SM 36:3;O2

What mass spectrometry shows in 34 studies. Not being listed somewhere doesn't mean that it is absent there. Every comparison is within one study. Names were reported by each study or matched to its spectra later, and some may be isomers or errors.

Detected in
• blood plasma (Homo sapiens); 7 studies
• heart (Mus musculus); 3 studies
• blood plasma (Mus musculus); 3 studies
• blood serum (Homo sapiens); 2 studies
• basal ganglia (Mus musculus); 2 studies
• cerebral cortex (Mus musculus); 2 studies
• hippocampus (Mus musculus); 2 studies
• hypothalamus (Mus musculus); 2 studies
• midbrain (Mus musculus); 2 studies
• pons (Mus musculus); 2 studies
• thalamus (Mus musculus); 2 studies
• liver (Mus musculus); 2 studies
• blood plasma (Rattus norvegicus); 2 studies
• blood plasma (Bos taurus); 1 study
• follicular fluid (Bos taurus); 1 study
• skeletal muscle (Danio rerio); 1 study
• K562 cells (Homo sapiens); 1 study
• subcutaneous adipose tissue (Homo sapiens); 1 study
• visceral adipose tissue (Homo sapiens); 1 study
• liver (Homo sapiens); 1 study
• 22Rv1 cells (Homo sapiens); 1 study
• aortic valve (Homo sapiens); 1 study
• blood (Homo sapiens); 1 study
• white adipose tissue (Homo sapiens); 1 study
• juvenile whole animal (Metacarcinus magister); 1 study
• whole animal (Metacarcinus magister); 1 study
• cerebellum (Mus musculus); 1 study
• medulla (Mus musculus); 1 study
• olfactory bulb (Mus musculus); 1 study
• blood serum (Mus musculus); 1 study
• blood serum (Mus musculus with Toxoplasma gondii); 1 study
• lung (Mus musculus); 1 study
• CD8+ T cells (Mus musculus); 1 study
• mPDAC1 cells (Mus musculus); 1 study
• pancreatic tumor cancer cells (Mus musculus); 1 study
• pancreatic cancer cells (Mus musculus); 1 study
• bone marrow-derived macrophages (Mus musculus); 1 study
• brain (Mus musculus); 1 study
• blood serum (Rattus norvegicus); 1 study
• kidney (Rattus norvegicus); 1 study

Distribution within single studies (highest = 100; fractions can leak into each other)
• Mus musculus: hypothalamus 100, midbrain 91, thalamus 85, pons 83, down to olfactory bulb 26

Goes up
• tricuspid aortic valve tissue from female patients with fibro-calcific aortic valve disease; fibrotic vs mildly diseased section: 3.2-fold (n=6)
• tricuspid aortic valve tissue from female patients with fibro-calcific aortic valve disease; calcific vs mildly diseased section: 3.6-fold (n=6)
• tricuspid aortic valve tissue from male patients with fibro-calcific aortic valve disease; calcific vs mildly diseased section: 1.9-fold (n=8)
• bicuspid aortic valve tissue from female patients with fibro-calcific aortic valve disease; calcific vs mildly diseased section: 2.9-fold (n=4)
• bicuspid aortic valve tissue from male patients with fibro-calcific aortic valve disease; calcific vs mildly diseased section: 2.3-fold (n=4)
• plasma of Ldlr-/- mice fed a 60% high-fat diet for 16 weeks; trans-unsaturated vs cis-unsaturated high-fat diet, no myriocin: 5-fold (n=5)
• blood plasma of Ldlr-/- mice fed a high-fat diet; trans fat high-fat diet vs cis fat high-fat diet: 3.1-fold (n=10)
• serum of adult male and female Sprague-Dawley rats; repeated closed-head impacts vs sham, 4 h after: 1.5-fold (n=11)
• serum of 250-day-old female mice; high fat diet vs control diet, in Chchd10 S55L mutant mice: 1.7-fold (n=6)
• activated OT-I CD8+ T cells from mice expanded in culture; phosphoethanolamine (1 day) vs control medium: 2-fold (n=5)
• activated OT-I CD8+ T cells from mice expanded in culture; phosphoethanolamine (3 days) vs control medium: 2.9-fold (n=5)
• activated OT-I CD8+ T cells from mice expanded in culture; phosphoethanolamine (5 days) vs control medium: 3.3-fold (n=5)
• spent culture medium of human Huh7 cells grown in delipidated medium; oleate-d9 vs ethanol vehicle: 5.2-fold (n=3)
• liver of Ldlr-/- mice fed a high-fat diet; myriocin vs no myriocin, both on trans unsaturated high-fat diet: 2.4-fold (n=9)
• liver of Ldlr-/- mice fed a high-fat diet; trans vs cis unsaturated high-fat diet: 6.2-fold (n=9)

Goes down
• plasma of Ldlr-/- mice fed a 60% high-fat diet for 16 weeks; myriocin vs no myriocin, both on cis-unsaturated high-fat diet: 1.8-fold (n=5)
• bone marrow-derived macrophages from mice; LPS plus IFNγ vs untreated: 3.1-fold (n=4)
• spent culture medium of human Huh7 cells grown in delipidated medium; elaidate-d17 vs ethanol vehicle: 1.5-fold (n=3)

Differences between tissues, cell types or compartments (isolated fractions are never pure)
• brain regions of 92-week-old wild-type C57BL/6N mice; olfactory bulb vs cerebral cortex: 2.4-fold lower (n=15)